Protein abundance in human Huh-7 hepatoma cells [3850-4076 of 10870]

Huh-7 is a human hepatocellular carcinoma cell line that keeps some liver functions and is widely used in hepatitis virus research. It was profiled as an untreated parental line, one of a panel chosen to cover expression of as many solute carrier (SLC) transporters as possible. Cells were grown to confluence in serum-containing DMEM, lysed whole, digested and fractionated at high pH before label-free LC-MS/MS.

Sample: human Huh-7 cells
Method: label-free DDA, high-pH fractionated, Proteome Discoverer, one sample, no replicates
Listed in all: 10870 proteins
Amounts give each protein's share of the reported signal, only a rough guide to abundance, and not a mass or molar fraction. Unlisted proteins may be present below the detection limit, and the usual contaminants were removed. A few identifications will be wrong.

gene_name	description	amount (ppm)
HAUS5	HAUS augmin-like complex subunit 5	25
KIF7	Kinesin-like protein KIF7	25
EXOC6B	Exocyst complex component 6B	25
PTER	N-acetyltaurine hydrolase	25
DTNA	Dystrobrevin alpha	25
DPP8	Dipeptidyl peptidase 8	25
MAD2L1	Mitotic spindle assembly checkpoint protein MAD2A	25
CCNT1	Cyclin-T1	25
GTF2H3	General transcription factor IIH subunit 3	25
PHKA1	Phosphorylase b kinase regulatory subunit alpha, skeletal muscle isoform	25
CCDC43	Coiled-coil domain-containing protein 43	25
FRAS1	Extracellular matrix organizing protein FRAS1	25
TEX264	Testis-expressed protein 264	25
TOE1	Target of EGR1 protein 1	25
PNO1	RNA-binding protein PNO1	25
MAOA	Amine oxidase [flavin-containing] A	25
CDC20	Cell division cycle protein 20 homolog	25
LYRM4	LYR motif-containing protein 4	25
UIMC1	BRCA1-A complex subunit RAP80	25
INO80D	INO80 complex subunit D	25
DNAAF5	Dynein axonemal assembly factor 5	25
CCDC97	Coiled-coil domain-containing protein 97	25
GABARAPL2	Gamma-aminobutyric acid receptor-associated protein-like 2	25
HNRNPH2	Heterogeneous nuclear ribonucleoprotein H2	25
NTMT1	N-terminal Xaa-Pro-Lys N-methyltransferase 1	25
MIOS	GATOR2 complex protein MIOS	25
SYNJ2BP	Synaptojanin-2-binding protein	25
ISOC2	Isochorismatase domain-containing protein 2	25
GUK1	Guanylate kinase	25
OBSL1	Obscurin-like protein 1	25
DDX49	Probable ATP-dependent RNA helicase DDX49	25
BUB1	Mitotic checkpoint serine/threonine-protein kinase BUB1	25
PPCDC	Phosphopantothenoylcysteine decarboxylase	25
SIRT1	NAD-dependent protein deacetylase sirtuin-1	24
MME	Neprilysin	24
ABAT	4-aminobutyrate aminotransferase, mitochondrial	24
PRKD2	Serine/threonine-protein kinase D2	24
ARMCX3	Armadillo repeat-containing X-linked protein 3	24
RAB27A	Ras-related protein Rab-27A	24
FKBP7	Peptidyl-prolyl cis-trans isomerase FKBP7	24
BAG1	BAG family molecular chaperone regulator 1	24
CNNM3	Metal transporter CNNM3	24
TRABD	TraB domain-containing protein	24
MCAT	Malonyl-CoA-acyl carrier protein transacylase, mitochondrial	24
NSD1	Histone-lysine N-methyltransferase, H3 lysine-36 specific	24
MRPL23	Large ribosomal subunit protein uL23m	24
HAUS3	HAUS augmin-like complex subunit 3	24
GLMP	Glycosylated lysosomal membrane protein	24
COG6	Conserved oligomeric Golgi complex subunit 6	24
VIPAS39	Spermatogenesis-defective protein 39 homolog	24
GCA	Grancalcin	24
EML1	Echinoderm microtubule-associated protein-like 1	24
RELN	Reelin	24
HDAC7	Histone deacetylase 7	24
NDFIP2	NEDD4 family-interacting protein 2	24
INTS4	Integrator complex subunit 4	24
DHX33	ATP-dependent RNA helicase DHX33	24
TRAPPC8	Trafficking protein particle complex subunit 8	24
PPP1R21	Protein phosphatase 1 regulatory subunit 21	24
TESC	Calcineurin B homologous protein 3	24
DHX34	Probable ATP-dependent RNA helicase DHX34	24
GAN	Gigaxonin	24
ALDH1L2	Mitochondrial 10-formyltetrahydrofolate dehydrogenase	24
DNAJB6	DnaJ homolog subfamily B member 6	24
NDUFA2	NADH dehydrogenase [ubiquinone] 1 alpha subcomplex subunit 2	24
SNX33	Sorting nexin-33	24
NUBP1	Cytosolic Fe-S cluster assembly factor NUBP1	24
MYL9	Myosin regulatory light polypeptide 9	24
BRD7	Bromodomain-containing protein 7	24
UFM1	Ubiquitin-fold modifier 1	24
HSF1	Heat shock factor protein 1	24
PIGG	GPI ethanolamine phosphate transferase 2, catalytic subunit	24
ISG20L2	Interferon-stimulated 20 kDa exonuclease-like 2	24
MIB1	E3 ubiquitin-protein ligase MIB1	24
CD47	Leukocyte surface antigen CD47	24
CENPN	Centromere protein N	24
PTP4A1	Protein tyrosine phosphatase type IVA 1	24
POLA2	DNA polymerase alpha subunit B	24
RPUSD3	Mitochondrial mRNA pseudouridine synthase RPUSD3	24
DCK	Deoxycytidine kinase	24
KYAT3	Kynurenine--oxoglutarate transaminase 3	24
ZNF428	Zinc finger protein 428	24
CEP41	Centrosomal protein of 41 kDa	24
RBPMS	RNA-binding protein with multiple splicing	24
WAC	WW domain-containing adapter protein with coiled-coil	24
USP48	Ubiquitin carboxyl-terminal hydrolase 48	24
USP16	Ubiquitin carboxyl-terminal hydrolase 16	24
CCNH	Cyclin-H	24
TAOK3	Serine/threonine-protein kinase TAO3	24
CD7	T-cell antigen CD7	24
ANO10	Anoctamin-10	24
PRPF39	Pre-mRNA-processing factor 39	24
WDR41	WD repeat-containing protein 41	24
RNF123	E3 ubiquitin-protein ligase RNF123	24
EIF2AK4	eIF-2-alpha kinase GCN2	24
KDM3A	Lysine-specific demethylase 3A	24
GCAT	2-amino-3-ketobutyrate coenzyme A ligase, mitochondrial	24
MED27	Mediator of RNA polymerase II transcription subunit 27	24
CYB5R2	NADH-cytochrome b5 reductase 2	24
LEMD2	LEM domain-containing protein 2	24
RAB8B	Ras-related protein Rab-8B	24
PIP4P1	Type 1 phosphatidylinositol 4,5-bisphosphate 4-phosphatase	24
BICC1	Protein bicaudal C homolog 1	24
WDR45	WD repeat domain phosphoinositide-interacting protein 4	24
PHF5A	PHD finger-like domain-containing protein 5A	24
NT5C3A	Cytosolic 5'-nucleotidase 3A	24
MTO1	5-taurinomethyluridine-[tRNA] synthase subunit MTO1, mitochondrial	24
SMN1	Survival motor neuron protein	24
ANKRD46	Ankyrin repeat domain-containing protein 46	24
MTARC1	Mitochondrial amidoxime-reducing component 1	24
ITPRID2	Protein ITPRID2	23
MNAT1	CDK-activating kinase assembly factor MAT1	23
SMIM12	Small integral membrane protein 12	23
PRUNE1	Exopolyphosphatase PRUNE1	23
IMPA2	Inositol monophosphatase 2	23
VTI1B	Vesicle transport through interaction with t-SNAREs homolog 1B	23
RAB13	Ras-related protein Rab-13	23
LPCAT1	Lysophosphatidylcholine acyltransferase 1	23
PHKG2	Phosphorylase b kinase gamma catalytic chain, liver/testis isoform	23
AKAP11	A-kinase anchor protein 11	23
LONP2	Lon protease homolog 2, peroxisomal	23
YES1	Tyrosine-protein kinase Yes	23
TOP3A	DNA topoisomerase 3-alpha	23
TMEM230	Transmembrane protein 230	23
SRFBP1	Serum response factor-binding protein 1	23
LANCL1	Glutathione S-transferase LANCL1	23
MAP2K7	Dual specificity mitogen-activated protein kinase kinase 7	23
THADA	tRNA (32-2'-O)-methyltransferase regulator THADA	23
ZCCHC17	Zinc finger CCHC domain-containing protein 17	23
SACS	Sacsin	23
CHMP1A	Charged multivesicular body protein 1a	23
EXOSC1	Exosome complex component CSL4	23
MVB12A	Multivesicular body subunit 12A	23
EDRF1	Erythroid differentiation-related factor 1	23
EDEM2	ER degradation-enhancing alpha-mannosidase-like protein 2	23
ZFPM1	Zinc finger protein ZFPM1	23
GID8	Glucose-induced degradation protein 8 homolog	23
ERBB3	Receptor tyrosine-protein kinase erbB-3	23
GFM2	Ribosome-releasing factor 2, mitochondrial	23
MLF2	Myeloid leukemia factor 2	23
CDKAL1	Threonylcarbamoyladenosine tRNA methylthiotransferase	23
NFATC2	Nuclear factor of activated T-cells, cytoplasmic 2	23
SSU72	RNA polymerase II subunit A C-terminal domain phosphatase SSU72	23
MPP1	55 kDa erythrocyte membrane protein	23
SPG7	Mitochondrial inner membrane m-AAA protease component paraplegin	23
POLR3C	DNA-directed RNA polymerase III subunit RPC3	23
TSPAN14	Tetraspanin-14	23
RALGAPB	Ral GTPase-activating protein subunit beta	23
GATB	Glutamyl-tRNA(Gln) amidotransferase subunit B, mitochondrial	23
ATP6V1F	V-type proton ATPase subunit F	23
NUDT12	NAD-capped RNA hydrolase NUDT12	23
BUD13	BUD13 homolog	23
ZNF592	Zinc finger protein 592	23
BCKDHB	2-oxoisovalerate dehydrogenase subunit beta, mitochondrial	23
GTF2E2	Transcription initiation factor IIE subunit beta	23
URI1	Unconventional prefoldin RPB5 interactor 1	23
EXOC6	Exocyst complex component 6	23
HMMR	Hyaluronan mediated motility receptor	23
THEM6	Protein THEM6	23
LGALSL	Galectin-related protein	23
F13A1	Coagulation factor XIII A chain	23
TMEM205	Transmembrane protein 205	23
PPOX	Protoporphyrinogen oxidase	23
COL14A1	Collagen alpha-1(XIV) chain	23
KMT2B	Histone-lysine N-methyltransferase 2B	23
ZNFX1	NFX1-type zinc finger-containing protein 1	23
SLFN11	Schlafen family member 11	23
TSSC4	U5 small nuclear ribonucleoprotein TSSC4	23
LSM1	U6 snRNA-associated Sm-like protein LSm1	23
DROSHA	Ribonuclease 3	23
PCIF1	mRNA (2'-O-methyladenosine-N(6)-)-methyltransferase	23
RECQL5	ATP-dependent DNA helicase Q5	23
DNAAF10	Dynein axonemal assembly factor 10	23
INPP1	Inositol polyphosphate 1-phosphatase	23
PKN1	Serine/threonine-protein kinase N1	23
TTC5	Tetratricopeptide repeat protein 5	23
RRAS	Ras-related protein R-Ras	23
SOS1	Son of sevenless homolog 1	23
PEX14	Peroxisomal membrane protein PEX14	23
LCMT1	Leucine carboxyl methyltransferase 1	23
DYM	Dymeclin	23
GGA3	ADP-ribosylation factor-binding protein GGA3	23
ODR4	Protein odr-4 homolog	23
UXS1	UDP-glucuronic acid decarboxylase 1	23
GRK6	G protein-coupled receptor kinase 6	23
MGLL	Monoglyceride lipase	23
CAMK1	Calcium/calmodulin-dependent protein kinase type 1	23
CNNM4	Metal transporter CNNM4	23
WDR7	WD repeat-containing protein 7	23
CENPE	Centromere-associated protein E	23
MID1	E3 ubiquitin-protein ligase Midline-1	23
NDUFB6	NADH dehydrogenase [ubiquinone] 1 beta subcomplex subunit 6	23
CROCC	Rootletin	23
MPDZ	Multiple PDZ domain protein	23
TIMELESS	Protein timeless homolog	23
GINS3	DNA replication complex GINS protein PSF3	23
CROT	Peroxisomal carnitine O-octanoyltransferase	23
DHX35	Probable ATP-dependent RNA helicase DHX35	23
NOL7	U3 small nucleolar RNA-associated protein NOL7	23
NUBP2	Cytosolic Fe-S cluster assembly factor NUBP2	23
UHRF2	E3 ubiquitin-protein ligase UHRF2	23
LSM7	U6 snRNA-associated Sm-like protein LSm7	23
KIAA0319L	Dyslexia-associated protein KIAA0319-like protein	23
TRAPPC10	Trafficking protein particle complex subunit 10	23
CHD2	Chromodomain-helicase-DNA-binding protein 2	23
MRPS16	Small ribosomal subunit protein bS16m	23
IQSEC1	IQ motif and SEC7 domain-containing protein 1	23
DOCK4	Dedicator of cytokinesis protein 4	22
DHRS1	Dehydrogenase/reductase SDR family member 1	22
NECTIN3	Nectin-3	22
SVIP	Small VCP/p97-interacting protein	22
ERCC2	General transcription and DNA repair factor IIH helicase subunit XPD	22
SAAL1	Protein SAAL1	22
AMDHD2	N-acetylglucosamine-6-phosphate deacetylase	22
VRK3	Serine/threonine-protein kinase VRK3	22
CX3CL1	Fractalkine	22
MED23	Mediator of RNA polymerase II transcription subunit 23	22
FAR1	Fatty acyl-CoA reductase 1	22
MLH1	DNA mismatch repair protein Mlh1	22
DOHH	Deoxyhypusine hydroxylase	22
SLC25A22	Mitochondrial glutamate carrier 1	22
SENP3	Sentrin-specific protease 3	22
UBASH3B	Ubiquitin-associated and SH3 domain-containing protein B	22
NDUFB11	NADH dehydrogenase [ubiquinone] 1 beta subcomplex subunit 11, mitochondrial	22
PREPL	Prolyl endopeptidase-like	22
NDUFB8	NADH dehydrogenase [ubiquinone] 1 beta subcomplex subunit 8, mitochondrial	22
TMBIM1	Protein lifeguard 3	22